Title: A0A384NL74 (Epididymis secretory sperm binding protein), Homo sapiens

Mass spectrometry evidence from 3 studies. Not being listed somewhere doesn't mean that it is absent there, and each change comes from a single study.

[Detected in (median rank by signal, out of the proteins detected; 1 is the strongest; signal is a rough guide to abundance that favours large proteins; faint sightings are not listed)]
- gingival fibroblasts (Homo sapiens with Human alphaherpesvirus 1)	#660 of 5200 (1 study)
- T24 cells	#1600 of 5700 (1 study)
- LM2 cells	#2800 of 7400 (1 study)